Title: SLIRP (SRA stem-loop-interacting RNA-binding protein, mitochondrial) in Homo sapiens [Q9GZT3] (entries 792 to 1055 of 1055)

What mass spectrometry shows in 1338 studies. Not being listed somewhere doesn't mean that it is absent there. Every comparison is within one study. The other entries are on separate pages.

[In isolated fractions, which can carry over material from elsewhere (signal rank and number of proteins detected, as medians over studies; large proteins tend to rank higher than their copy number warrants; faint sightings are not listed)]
MIA PaCa-2 cells, membranes | rank 310 of 2300 (1 study)
NCCIT cells, membranes | rank 390 of 3400 (1 study)
MDA-MB-231 cells, nucleus | rank 460 of 4600 (1 study)
SHEP21N cells, membranes | rank 400 of 3200 (1 study)
HEK293F cells, microsomes | rank 420 of 3500 (1 study)
IMR-90 cells, insoluble fraction | rank 640 of 7300 (1 study)
K562 cells, mitochondria | rank 420 of 3100 (1 study)
MOLM-13 cells, mitochondria | rank 350 of 2100 (1 study)
MCF7 cells, membrane and organelle fraction | rank 340 of 1800 (1 study)
virions (Zaire ebolavirus with Homo sapiens) | rank 470 of 3300 (1 study)
U2OS cells, microtubule-enriched residue | rank 430 of 2800 (1 study)
SK-N-BE(2)-C cells, plasma membrane | rank 580 of 4900 (1 study)
trophectoderm stem cells, nanovesicles | rank 400 of 2100 (1 study)
T128 cells, cell surface | rank 460 of 2800 (1 study)
kidney organoids, cellular fraction | rank 570 of 4100 (1 study)
HAP1 cells, nucleus | rank 450 of 2400 (1 study)
HCT116 cells, nucleus | rank 560 of 3500 (1 study)
SH-SY5Y cells, mitochondria | rank 530 of 3000 (1 study)
DOK cells, migrasomes | rank 470 of 2300 (1 study)
Jurkat cells, nucleus | rank 440 of 1900 (1 study)
kidney tubulointerstitium, extracellular matrix-enriched fraction | rank 400 of 1500 (1 study)
P493-6 cells, membranes | rank 540 of 2700 (1 study)
SK-N-AS cells, plasma membrane | rank 710 of 4400 (1 study)
glioblastoma cells, mitochondria-associated membranes | rank 980 of 7500 (1 study)
iPSC-derived motor neurons, synaptosomes | rank 660 of 3300 (1 study)
HCT116 cells, cytoplasm | rank 660 of 3200 (1 study)
16HBE14o- cells, microvesicles | rank 720 of 3800 (1 study)
KG-1a cells, SMA-resistant membranes | rank 610 of 2700 (1 study)
AMO-1 cells, cell surface | rank 660 of 3000 (2 studies, 460 to 860)
U2OS cells, mitochondria | rank 570 of 2100 (1 study)
HEK293F cells, cytoplasm | rank 950 of 5700 (1 study)
RPMI 8226 cells, cell surface | rank 730 of 3400 (1 study)
HEK293 cells, soluble fraction | rank 840 of 4300 (1 study)
MIA PaCa-2 cells, soluble fraction | rank 580 of 2000 (1 study)
H1299 cells, nuclear inclusions | rank 770 of 3300 (1 study)
HCT116 cells, membranes | rank 660 of 2400 (1 study)
neuroblastoma xenograft, plasma membrane | rank 890 of 4300 (1 study)
C-33 A cells, cytoplasm | rank 660 of 2300 (1 study)
SH-SY5Y cells, plasma membrane | rank 930 of 4600 (1 study)
NBL-S cells, plasma membrane | rank 960 of 4800 (1 study)
LAPC-4 cells, extracellular vesicles | rank 1000 of 5600 (1 study)
NGP cells, plasma membrane | rank 1000 of 5500 (1 study)
apoptotic bodies, extracellular vesicles | rank 670 of 2200 (1 study)
retina, lysis buffer extract | rank 960 of 4400 (1 study)
foreskin fibroblasts, cytoplasm | rank 1200 of 5900 (1 study)
kidney organoids, extracellular matrix | rank 900 of 3500 (1 study)
U2OS cells, nucleus | rank 880 of 3100 (1 study)
pancreatic cancer cell lines, cell surface | rank 980 of 3600 (1 study)
HEK293F cells, nucleus | rank 1200 of 5100 (1 study)
liver, low-speed pellet | rank 1000 of 3600 (1 study)
engineered vascular tissue, soluble extract | rank 1500 of 8100 (1 study)
IMR-5 cells, plasma membrane | rank 1300 of 4500 (1 study)
engineered vascular tissue, ECM-enriched extract (guanidine) | rank 1700 of 7800 (1 study)
IMR-90 cells, soluble fraction | rank 1700 of 7100 (1 study)
iPSC-derived cardiac fibroblast matrix, decellularized extracellular matrix | rank 1700 of 5700 (1 study)
fibroblasts, organelles | rank 1800 of 6700 (1 study)
fibroblasts, organelles (Homo sapiens with Murine respirovirus) | rank 1900 of 6700 (1 study)

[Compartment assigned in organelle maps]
mitochondrion | U2OS cells, MRC-5 cells, fibroblasts, liver, HEK293 cells, SGBS adipocytes, THP-1 cells, iPSC-CMs, A549 cells

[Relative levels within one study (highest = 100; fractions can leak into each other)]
biliary tract cancer cell lines 100, esophagus cancer cell lines 92, endometrium cancer cell lines 81, soft tissue cancer cell lines 77, down to thyroid cancer cells 38
HL-60 cells 100, SIG-M5 cells 68, NB4 cells 61, ME-1 cells 61, down to OCI-AML2 cells 26
SK-MEL-3 cells 100, SH-4 cells 93, G-361 cells 82, SK-MEL-1 cells 82, down to A375 cells 49
SU.86.86 cells 100, KYSE-270 cells 91, TT cells 47, COR-L24 cells 22
2102Ep cells 100, embryonic stem cells 56, foreskin fibroblasts 26
NUGC cells 100, MKN cells 63, HFE cells 23
fractions of trophectoderm stem cells: nanovesicles 100, whole 33
U2OS cells 100, HCT116 cells 68, RPE1 cells 42, HEK293T cells 34
HepG2 cells 100, PLC/PRF/5 cells 89, HuH-6 cells 77, HuH-1 cells 63, down to SNU-387 cells 28
PANC-1 cells 100, SW1990 cells 80, Panc 10.05 cells 75, MIA PaCa-2 cells 54, down to HPAC cells 44
HepG2 cells 100, PLC/PRF/5 cells 89, Huh-6 cells 77, HuH-1 cells 63, down to SNU-387 cells 28
PANC-1 cells 100, PANC-1 and stellate cell co-culture 77
PANC-1 cells 100, PANC-1 and stellate cell co-culture 87, pancreatic stellate cells 16
A2780 cells 100, IGROV1 cells 91, OVSAHO cells 72, CaOV3 cells 66, down to SK-OV-3 cells 37
gastric tumor tissue 100, gastric tumor tissue immune cells 43, gastric tumor stroma 35
MCF10A cells 100, MDA-MB-231 cells 55, BT-549 cells 49
fractions of HEK293T cells: whole 100, REEP5-positive ER membrane vesicles 60, microsomes 33
fractions of MDA-MB-231 cells: motile vesicles 100, blebbisomes 61, large extracellular vesicles 9, small extracellular vesicles 1

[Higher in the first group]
HIV-1 and SARS-CoV-2 co-infection vs mock — primary human brain astrocytes cultured from healthy cortical tissue — 1.5x (n=3)
EBV infection (2 days) vs uninfected — primary B cells isolated from human peripheral blood and cultured — 1.5x (n=3)
EBV infection (4 days) vs uninfected — primary B cells isolated from human peripheral blood and cultured — 2.1x (n=3)
EBV infection (7 days) vs uninfected — primary B cells isolated from human peripheral blood and cultured — 1.9x (n=3)
EBV infection (14 days) vs uninfected — primary B cells isolated from human peripheral blood and cultured — 1.8x (n=3)
EBV infection (28 days) vs uninfected — primary B cells isolated from human peripheral blood and cultured — 1.7x (n=3)
adipogenic differentiation (14 days) vs undifferentiated — human bone marrow-derived mesenchymal stromal cells expanded in culture — 2.1x (n=5)
triple-negative breast tumor vs matched adjacent non-tumor tissue — surgically resected breast tissue from patients with triple-negative breast cancer — 2.2x (n=9)
48 h after BCR stimulation vs before stimulation — primary chronic lymphocytic leukemia B cells from peripheral blood of patients, cultured ex vivo — 1.6x (n=6)
96 h after BCR stimulation vs before stimulation — primary chronic lymphocytic leukemia B cells from peripheral blood of patients, cultured ex vivo — 1.9x (n=6)
colorectal cancer tumor vs adjacent normal tissue — colon tissue from colorectal cancer patients — 1.9x (n=45)
rosiglitazone vs solvent control — adipocytes differentiated in culture from stromal vascular fraction cells of human subcutaneous adipose tissue — 2.8x (n=7)
invasive carcinoma vs FOXJ1-negative epithelium — laser-microdissected epithelial cells from human fallopian tube lesions and high-grade serous carcinoma — 1.8x (n=6)
HCMV infection (72 h) vs mock, in wild-type cells — human HFF-1 foreskin fibroblasts — 1.6x (n=4)
HCMV infection (48 h) vs mock, in ZAP knockout cells — human HFF-1 foreskin fibroblasts — 1.7x (n=4)
HCMV infection (72 h) vs mock, in ZAP knockout cells — human HFF-1 foreskin fibroblasts — 1.7x (n=4)
Inflachromene (5 days) vs untreated — proliferative early-passage human IMR90 lung fibroblasts — 1.6x (n=3)
FAM134A/B/C, TEX264 and CCPG1 quintuple knockout vs wild type — day-12 induced neurons derived from human H9 embryonic stem cells — 1.6x (n=3)
CCPG1 loss added to FAM134A/B/C and TEX264 quadruple knockout (quintuple vs quadruple knockout) — day-12 induced neurons derived from human H9 embryonic stem cells — 1.4x (n=3)
iPSC 201B7 vs parental dermal fibroblasts — human induced pluripotent stem cells 201B7 vs human dermal fibroblasts HDF1388 in culture — 1.9x (n=3)
HFrEF without right ventricular dysfunction vs non-failing donor hearts — left ventricular myocardium of human hearts — 3.5x (n=10)
MALAT1 knockdown vs negative control — human LM3 hepatocellular carcinoma cells — 1.7x (n=3)
LNCaP prostate cancer cells vs benign RWPE-1 cells, both in MEM — human LNCaP prostate cancer cells vs human RWPE-1 benign prostate epithelial cells — 1.6x (n=3)
classical Hodgkin lymphoma cells vs small lymphocytic lymphoma cells — laser-microdissected cells from FFPE lymph node tissue of a patient with composite lymphoma — 2.6x (n=4, technical repeats)
M2a vs M1 polarization, both in 2D culture — human macrophages cultured on type I collagen — 4.8x (n=2)
formalin-fixed paraffin-embedded vs fresh frozen preservation — WHO grade I meningioma tumour tissue from patients — 2.7x (n=8)
E14 (1 µM, 18 h) vs DMSO — human MM.1S multiple myeloma cells — 1.7x (n=4)
48 h after enzymatic dissociation vs undissociated monolayer — human induced pluripotent stem cell-derived retinal pigment epithelium monolayers — 1.3x (n=3)
long-term endurance training vs untrained, in men — vastus lateralis skeletal muscle of adult men — 1.4x (n=9)
TBXT-inhibiting DARPin D4 vs control DARPin E3_5, both with non-targeting sgRNA — human UM-Chor1 chordoma cells expressing Cas9 — 1.9x (n=3)

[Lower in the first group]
PeS-9 (4 µM, 48 h) vs DMSO vehicle — human 22Rv1 prostate cancer cells — 1.8x (n=3)
actinomycin D + nutlin-3a vs untreated — human A549 lung carcinoma cells (lysate) — 2x (n=3)
influenza A virus infection (18 h) vs mock — human A549 cells — 1.9x (n=3)
TGS1 knockdown vs control shRNA — human acute myeloid leukaemia cells — 1.6x (n=3)
ulcerative colitis affected area vs control — ascending colon biopsies from pediatric patients — 2x (n=30)
c9+FTLD-TDP vs healthy control — brain tissue from human donors — 2x (n=10)
prototypic OROV BeAn infection vs mock — brain organoids derived from human induced pluripotent stem cells — 1.8x (n=3)
novel reassortant OROV infection vs mock — brain organoids derived from human induced pluripotent stem cells — 1.7x (n=3)
BT-549 triple-negative breast cancer cells vs non-tumorigenic MCF-10A cells — human BT-549 breast cancer cells vs human MCF-10A breast epithelial cells — 2x (n=9)
IMT1 (24 h) vs untreated — cultured human cancer cells — 3.4x (n=5)
IMT1 (48 h) vs untreated — cultured human cancer cells — 3.3x (n=5)
IMT1 (96 h) vs untreated — cultured human cancer cells — 5.2x (n=5)
day 25 vs day 0 of differentiation — human cerebral organoids derived from stem cells — 1.7x (n=4)
day 43 vs day 0 of differentiation — human cerebral organoids derived from stem cells — 2.1x (n=4)
day 70 vs day 0 of differentiation — human cerebral organoids derived from stem cells — 2.4x (n=4)
day 120 vs day 0 of differentiation — human cerebral organoids derived from stem cells — 2.6x (n=4)
inflamed Crohn's disease vs non-IBD control — colon mucosa from surgical resections of humans — 1.6x (n=8)
cortical organoids (IDMA medium) vs undifferentiated iPSCs — 10-week cortical organoids differentiated from human induced pluripotent stem cells vs human induced pluripotent stem cells (UCLiOO017-A-1 line) — 2.6x (n=3)
GC7 vs untreated — human DU145 prostate cancer cells — 2.6x (n=3)
embryoid bodies vs iPSCs — embryoid bodies differentiated from human hi12 iPSCs vs human hi12 induced pluripotent stem cells — 1.3x (n=3)
orthochromatic stage vs polychromatophilic stage — FACS-sorted erythroid cells from in vitro differentiation of human CD34+ hematopoietic stem and progenitor cells — 1.5x (n=4)
cerebral amyloid angiopathy vs non-demented controls (Braak 0-3) — frontal cortex tissue homogenates from human donors — 1.6x (n=5)
HSV-1 infection 36 h vs 0 h — human gingival fibroblasts cultured in vitro — 1.6x (n=3)
HSV-1 infection 72 h vs 0 h — human gingival fibroblasts cultured in vitro — 1.6x (n=3)
COX6B1 knockout vs wild type — human HEK293 cells — 1.6x (n=3)
ATP5F1B knockout vs wild type — human HEK293 cells — 1.6x (n=3)
MG132 vs DMSO in complete medium — human HEK293T cells — 2x (n=4)
HNF4A DNA-binding domain deletion vs wild type, at day 9 — hepatic progenitor cells (day 9 of differentiation) derived from human embryonic stem cells — 1.8x (n=4)
HNF4A DNA-binding domain deletion vs wild type, at day 16 — immature hepatocytes (day 16 of differentiation) derived from human embryonic stem cells — 1.6x (n=4)
25 µM mitragynine (24 h) vs DMSO vehicle — human HT-29 colorectal adenocarcinoma cells — 2.1x (n=5)
50 µM mitragynine (24 h) vs DMSO vehicle — human HT-29 colorectal adenocarcinoma cells — 2x (n=5)
day 7 vs day 0 of differentiation — human imBMEP-A immortalized bone marrow erythroid progenitor cells — 12x (n=8)
induced hepatocytes vs iPSCs, both control — induced hepatocytes differentiated from human iPSCs in culture vs human induced pluripotent stem cells — 3.1x (n=5)
Ngn2-induced neurons (18 days) vs hiPSCs — human hiPSC-derived Ngn2-induced neurons vs human hiPSCs — 2.2x (n=2)
day 6 vs day 0 of neuronal differentiation — H9 human embryonic stem cells differentiating into induced neurons by NGN2 induction — 1.4x (n=2)
day 8 vs day 0 of neuronal differentiation — H9 human embryonic stem cells differentiating into induced neurons by NGN2 induction — 1.6x (n=2)
day 10 vs day 0 of neuronal differentiation — H9 human embryonic stem cells differentiating into induced neurons by NGN2 induction — 2x (n=2)
day 12 vs day 0 of neuronal differentiation — H9 human embryonic stem cells differentiating into induced neurons by NGN2 induction — 1.8x (n=2)
9 days of differentiation vs undifferentiated iPSCs — human iPSC-derived NGN2-induced glial-free excitatory neurons (igNeurons) differentiated from iPSCs — 2.1x (n=3)
day 15 vs day 9 of differentiation — human iPSC-derived NGN2-induced glial-free excitatory neurons (igNeurons) differentiated from iPSCs — 1.6x (n=3)
day 40 neurons vs undifferentiated iPSCs — human iPSC-derived NGN2-induced glial-free excitatory neurons (igNeurons) differentiated from iPSCs — 2.2x (n=3)
day 14 of neuronal induction vs undifferentiated iPSCs — human iPSC-derived cells carrying doxycycline-inducible NGN2, cultured feeder-free — 1.6x (n=3)
iPSC-derived endothelial cells (day 21) vs undifferentiated iPSCs — human iPSC-derived endothelial cells vs human induced pluripotent stem cells — 1.6x (n=3)
day 17 of differentiation vs day 0 — human induced pluripotent stem cells differentiated into keratinocytes in culture — 1.8x (n=5)
LPS (24 h) vs unstimulated — human iPSC-derived macrophages (KOLF2 line) differentiated in culture — 1.6x (n=3)
HSV-1 (MOI 0.1, 5 days) vs mock infection — human iPSC-derived (KOLF2.1J) neurons differentiated for 21 days — 1.7x (n=3)
HSV-1 (MOI 1, 5 days) vs mock infection — human iPSC-derived (KOLF2.1J) neurons differentiated for 21 days — 1.8x (n=3)
day 4 of differentiation vs day 0 iPSCs — human Ff-I01 iPSCs differentiated into hepatocyte-like cells in 2D culture — 1.3x (n=2)
day 9 of differentiation vs day 0 iPSCs — human Ff-I01 iPSCs differentiated into hepatocyte-like cells in 2D culture — 1.5x (n=3)
day 11 of differentiation vs day 0 iPSCs — human Ff-I01 iPSCs differentiated into hepatocyte-like cells in 2D culture — 1.5x (n=3)
day 17 of differentiation vs day 0 iPSCs — human Ff-I01 iPSCs differentiated into hepatocyte-like cells in 2D culture — 1.7x (n=2)
day 21 of differentiation vs day 0 iPSCs — human Ff-I01 iPSCs differentiated into hepatocyte-like cells in 2D culture — 2.7x (n=3)
C646 (20 µM) vs DMSO — human Jurkat T cells — quantified only in DMSO (n=3)
chronic BRAF-inhibitor resistant vs parental, both DMSO-treated — human K029A melanoma cells — 1.6x (n=3)
heat shock (0 h recovery) vs mock shock — NP-40-soluble proteins of human K562 cells — 1.7x (n=3)
heat shock (1 h recovery) vs mock shock — NP-40-soluble proteins of human K562 cells — 1.8x (n=3)
heat shock (2 h recovery) vs mock shock — NP-40-soluble proteins of human K562 cells — 1.6x (n=3)
heat shock (3 h recovery) vs mock shock — NP-40-soluble proteins of human K562 cells — 1.9x (n=3)
MYLIP knockdown vs non-targeting control — lysosomes isolated by Lyso-IP from human K562 CRISPRi cells (total lysosomal extract) — 1.5x (n=3)
ATP6V1E1 knockdown vs non-targeting control — lysosomes isolated by Lyso-IP from human K562 CRISPRi cells (total lysosomal extract) — 1.5x (n=3)
day 34 vs day 22 of differentiation — kidney organoids differentiated from human induced pluripotent stem cells — 1.8x (n=3)
differentiation day 3 (72 h) vs proliferating myoblasts (day -1) — immortalized human KM155C25 skeletal muscle satellite cells — 1.6x (n=3)
differentiation day 4 (96 h) vs proliferating myoblasts (day -1) — immortalized human KM155C25 skeletal muscle satellite cells — 1.9x (n=3)
GC7 vs untreated — human LNCaP prostate cancer cells — 2.1x (n=3)
day 15 of differentiation vs day 0, wild type — human LUHMES cells differentiated towards neurons in culture — 2.2x (n=3)
CL1-5 cell line vs CL1-0 cell line — membrane proteins from human lung adenocarcinoma cell lines — 4.2x (n=3)
TGF-β1 (10 days) vs untreated — human MCF10A cells — 1.6x (n=2)
STARD7 shRNA knockdown vs control shRNA — human MCF7 breast cancer cells — 1.5x (n=3)
long-term estrogen deprivation vs parental regular medium — human MCF7 breast cancer cells — 1.6x (n=3)
palbociclib (7 days) vs DMSO, in serum-containing medium — human MDA-MB-231 breast cancer cells — 1.3x (n=2)
TR-57 (150 nM, 48 h) vs DMSO vehicle — human MDA-MB-231 triple-negative breast cancer cells — 2.1x (n=11)
MDA-MB-231 triple-negative breast cancer cells vs non-tumorigenic MCF-10A cells — human MDA-MB-231 breast cancer cells vs human MCF-10A breast epithelial cells — 1.8x (n=9)
PMA vs untreated — human MO3.13 oligodendroglial cell line — 1.6x (n=3)
day 21 neural stem cells vs day 0 iPSCs — 3D neural stem cell spheroids derived from human SBAD2 iPSCs by neural induction vs human SBAD2 induced pluripotent stem cells — 2.5x (n=5)
day 120 vs day 40 in hSYN1::dTomato+ neurons — hSYN1::dTomato-positive cells FACS-sorted from telencephalic organoids grown from human H9 dual reporter stem cells — 1.3x (n=3)
day 18 vs day 0 of neuronal induction, 2D culture — human ReNcell neural stem cells differentiated into neurons — 1.4x (n=2)
day 8 vs day 0 of neuronal induction, 3D culture — human ReNcell neural stem cells differentiated into neurons — 1.9x (n=2)
day 18 vs day 0 of neuronal induction, 3D culture — human ReNcell neural stem cells differentiated into neurons — 1.7x (n=2)
CTCF degradation by IAA (48 h) vs untreated — human SEM B-cell acute lymphoblastic leukemia cells carrying an auxin-inducible degron on CTCF — 1.5x (n=3)
10 µM TBBPA vs DMSO (8 days) — in vitro differentiated human SGBS adipocytes — 2.3x (n=4)
periprosthetic joint infection vs non-infectious arthroplasty failure — sonicate fluid from arthroplasty components removed at revision surgery from people — 1.7x (n=24)
4 days vs 0 min of differentiation — human pluripotent stem cells differentiating into cerebral organoids — 1.3x (n=4)
8 days vs 0 min of differentiation — human pluripotent stem cells differentiating into cerebral organoids — 1.5x (n=4)
hypoxia vs normoxia, both at pH 7.4 — human SW1222 colorectal cancer cells — 1.7x (n=3)
hypoxia vs normoxia, both at pH 6.4 — human SW1222 colorectal cancer cells — 1.7x (n=3)
Pladienolide B (1.5 nM, 48 h) vs untreated — human SW620 colorectal adenocarcinoma cells — 1.5x (n=3)
TNF plus cycloheximide (24 h) vs before treatment — culture supernatant of human THP-1 cells — 1.6x (n=4)
PMA-differentiated M0 macrophages vs undifferentiated THP-1 monocytes — PMA-differentiated human THP-1 macrophages vs human THP-1 cells — 1.9x (n=3)
DON vs untreated — human U1 promonocytic cells latently infected with HIV-1 — 2.5x (n=3)
DON plus prostratin vs untreated — human U1 promonocytic cells latently infected with HIV-1 — 2.6x (n=3)
DON vs untreated — human U937 promonocytic cells — 1.7x (n=3)
DON plus prostratin vs untreated — human U937 promonocytic cells — 1.7x (n=3)
TA shRNA knockdown vs wild type (10 days) — human WaGa Merkel cell carcinoma cells — 2.1x (n=3)

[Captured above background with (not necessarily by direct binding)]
anti-PP4C vs IgG, control shRNA — immunoprecipitates from human 59M ovarian cancer cells — quantified only in ctrl PP4C IP (n=3)
modified AMANZI A RNA pull-down vs sense control RNA pull-down — RNA pull-downs from nuclear extract of human cultured cells — 88x (n=3)
unmodified AMANZI A RNA pull-down vs sense control RNA pull-down — RNA pull-downs from nuclear extract of human cultured cells — 61x (n=3)
LNA phosphorothioate SSO pull-down vs beads alone — streptavidin bead pull-downs from lysates of differentiated human KM571 muscle cells — 5.7x (n=3)
2'MOE phosphorothioate SSO pull-down vs beads alone — streptavidin bead pull-downs from lysates of differentiated human KM571 muscle cells — 14x (n=3)
tcDNA phosphorothioate SSO pull-down vs beads alone — streptavidin bead pull-downs from lysates of differentiated human KM571 muscle cells — 19x (n=3)
tcDNA TSB-C1 pull-down vs beads alone — streptavidin bead pull-downs from lysates of differentiated human KM571 muscle cells — 19x (n=3)
tcDNA TSB-T3 pull-down vs beads alone — streptavidin bead pull-downs from lysates of differentiated human KM571 muscle cells — 17x (n=3)
HNRNPU pull-down vs rabbit IgG control — neural cells differentiated for 28 days from human induced pluripotent stem cell-derived neuroepithelial stem cells — quantified only in Day 28 HNRNPU IP (n=2)
HA lysosome IP vs FLAG control IP, both DMSO-treated — lysosome immunoprecipitates (LysoIP, HA-tagged) from patient-derived glioblastoma stem-like cells vs FLAG-tag control immunoprecipitates from patient-derived glioblastoma stem-like cells — 2.4x (n=4)
FLAG-HCK pull-down vs empty vector pull-down — anti-FLAG pull-downs from human HCT116 cells — 3.5x (n=6)
UV crosslinked vs non-crosslinked — poly(A) RNA-bound proteins from mitochondria isolated from 4-thiouridine-labelled human HEK293e cells — 7.1x (n=6)
SH-SZT2 pull-down (starved) vs SH-GFP pull-down — anti-Strep pull-downs from human HEK293 Flp-In T-REx cells inducibly expressing SH-tagged bait — 12x (n=6)
COX4-FLAG pull-down vs untagged control — anti-FLAG pull-downs from human HEK293 cells — 2.1x (n=3)
MTS-APEX2 labelling pull-down vs negative control — streptavidin pull-downs of biotin-labelled proteins from human HEK293 cells expressing mitochondrial matrix-targeted APEX2 — quantified only in MTS-APEX2 (n=3)
EGFP-MAST1 truncation mast27 pull-down vs EGFP alone — GFP-Trap pull-downs from human HEK293 cells overexpressing EGFP-tagged constructs — 12x (n=3)
EGFP-MAST1 truncation mast116 pull-down vs EGFP alone — GFP-Trap pull-downs from human HEK293 cells overexpressing EGFP-tagged constructs — 9.1x (n=3)
HA-FBXO31(ΔF-box, D334N) pull-down vs no-bait control, untreated cells — anti-HA pull-downs from FBXO31-knockout human HEK293T cells expressing HA-FBXO31(ΔF-box, D334N) vs FBXO31-knockout human HEK293T cells without HA-tagged bait, anti-HA pull-downs — 2.1x (n=3)
MCP-MLLx3-HSF1 pull-down vs unfused MCP pull-down — anti-FLAG pull-downs from human HEK293T cells expressing dCas9 and a CXCR4-targeting gRNA — 4.5x (n=4)
MCP-BEL1-VP16x2 pull-down vs unfused MCP pull-down — anti-FLAG pull-downs from human HEK293T cells expressing dCas9 and a CXCR4-targeting gRNA — 33x (n=4)
MCP-VP16x2-BEL1 pull-down vs unfused MCP pull-down — anti-FLAG pull-downs from human HEK293T cells expressing dCas9 and a CXCR4-targeting gRNA — 21x (n=4)
MCP-E1A-HSF1-MLLx3 pull-down vs unfused MCP pull-down — anti-FLAG pull-downs from human HEK293T cells expressing dCas9 and a CXCR4-targeting gRNA — 2.3x (n=4)
MCP-VIRF2-ICP4-11-MLLx3 pull-down vs unfused MCP pull-down — anti-FLAG pull-downs from human HEK293T cells expressing dCas9 and a CXCR4-targeting gRNA — 8.4x (n=4)
ER-tag anti-HA IP vs control-tag IP — human HEK293T cells expressing EMC3-mScarlet epitope-tag constructs — quantified only in ER IP (n=3)
AFG3L2-His pull-down vs cells without His-tagged bait — anti-His pull-downs from human HEK293T Flp-In T-REx cells after DSP cross-linking and digitonin lysis — 2.5x (n=4)
AFG3L2 E408Q-His pull-down vs cells without His-tagged bait — anti-His pull-downs from human HEK293T Flp-In T-REx cells after DSP cross-linking and digitonin lysis — 2.4x (n=4)
FLAG-AXL pull-down vs empty vector pull-down — anti-FLAG pull-downs from human HKE3 cells — 2.5x (n=6)
FLAG-HCK pull-down vs empty vector pull-down — anti-FLAG pull-downs from human HKE3 cells — 3.2x (n=6)
GFP-PRICKLE1 pull-down vs GFP alone — anti-GFP pull-downs from human MDA-MB-231 breast cancer cells stably expressing GFP or GFP-PRICKLE1 — quantified only in GFP-PRICKLE1 (n=2)
Menin-GFP pull-down vs control agarose beads, VTP-50469 treated cells — nuclear extract pull-downs from human MV4-11 cells expressing doxycycline-induced Menin-GFP — quantified only in VTP Menin-GFP (n=3)

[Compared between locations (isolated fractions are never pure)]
embryonal carcinoma cells vs foreskin fibroblasts — Homo sapiens — 3.5x higher (n=3)
late vs early endosomes, infected without amphotericin B — Homo sapiens A549 cells — 1.7x higher (n=3)
immune-enriched vs tumor-enriched cellular neighborhood — archival FFPE triple-negative breast cancer tissue, laser-microdissected cellular neighborhoods — 2x lower (n=4)
cancer-associated fibroblasts vs cancer cell lines — Homo sapiens — 2.1x lower (n=3)
membrane/organelle fraction vs cytosol, resting cells — Homo sapiens CD4+ T cells — 3.6x higher (n=3)
nucleus vs cytoplasm in mock-infected cells — Homo sapiens cultured cells — 2.3x lower (n=4)
embryonic stem cells vs foreskin fibroblasts — Homo sapiens — 2.2x higher (n=3)
fibroblasts vs iPSCs — Homo sapiens — 1.4x lower (n=3)
foreskin fibroblasts vs H9 embryonic stem cells — Homo sapiens — 1.5x lower (n=3)
foreskin fibroblasts vs HS980 embryonic stem cells — Homo sapiens — 1.5x lower (n=3)
nuclear vs cytoplasmic fraction, mock-infected — Homo sapiens foreskin fibroblasts — 3x lower (n=3)
tumor cell regions vs cancer-associated fibroblast regions — Homo sapiens — 2.7x higher (n=3)
microsomes vs cell lysate — human HEK293T cells expressing cleavable epitope-tagged REEP5 — 3.1x lower (n=3)
microsomes vs cell lysate — human HEK293T cells expressing cleavable epitope-tagged SEC61b — 3.2x lower (n=3)
HepG2 cells vs PH5CH hepatocytes — Homo sapiens — 2.4x higher (n=3)
HT-29 cells vs iPSCs — Homo sapiens — 1.5x higher (n=3)
neurites vs somata, wild-type ZNF804A — Homo sapiens iPSC-derived cortical neurons — 2.1x lower (n=5)
MoVes vs small EVs — extracellular vesicles from human MDA-MB-231 breast cancer cells — 76x higher (n=3)
nucleus vs whole cell input — human neural stem cells — 1.7x lower (n=4)
nucleus vs cytosol — human neural stem cells — 1.9x lower (n=4)
PC3 vs 22RV1 cells, both vehicle controls in full medium — Homo sapiens — 2x lower (n=2)
RKO cells vs iPSCs — Homo sapiens — 1.4x higher (n=3)
SCC-25 cells vs HSC-6 cells — Homo sapiens — 1.9x lower (n=3)
white matter vs cortex in control brain — laser-microdissected formalin-fixed post-mortem human brain tissue — 2.1x lower (n=3)

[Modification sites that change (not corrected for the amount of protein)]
S102 phosphorylation (Q9GZT3): long-term oestrogen deprivation (LTED) vs estradiol-supplemented wild type — human MCF7 breast cancer cells — 2.6x lower (n=3)
S102 phosphorylation (Q9GZT3): okadaic acid vs untreated — human retinal pigment epithelial cells — 1.5x lower (n=3)
S102 phosphorylation (Q9GZT3): 2 µM rosiglitazone vs solvent control — differentiated human SGBS adipocytes at day 12 — 6.6x higher (n=4)
S102 phosphorylation (Q9GZT3): differentiated adipocytes (solvent) vs preadipocytes — differentiated human SGBS adipocytes at day 12 vs human SGBS preadipocytes — 7.7x lower (n=4)
S15 phosphorylation (Q9GZT3): cisplatin for 24 h vs untreated, V5 control cells — human OVCAR5 ovarian cancer cells — 2.3x lower (n=4)
S15 phosphorylation (Q9GZT3): cisplatin for 24 h vs untreated, V5-CT45 cells — human OVCAR5 ovarian cancer cells — 3.1x lower (n=4)
S68 phosphorylation (Q9GZT3): DYRK1A(WT)-SFB overexpression vs parental — human RPE-1 retinal pigment epithelial cells — 1.8x higher (n=4)
S68 phosphorylation (Q9GZT3): kinase-dead DYRK1A(K188R)-SFB vs wild-type DYRK1A-SFB overexpression — human RPE-1 retinal pigment epithelial cells — 1.7x lower (n=4)
T101 phosphorylation (Q9GZT3): CT45 siRNA vs control siRNA, carboplatin — human 59M ovarian cancer cells — 1.6x higher (n=4)
T101 phosphorylation (Q9GZT3): cisplatin for 24 h vs untreated, V5-CT45 cells — human OVCAR5 ovarian cancer cells — 2.4x higher (n=4)
T101 phosphorylation (Q9GZT3): copanlisib plus subasumstat (24 h) vs vehicle control (24 h) — human pancreatic ductal adenocarcinoma cells — 1.7x higher (n=3)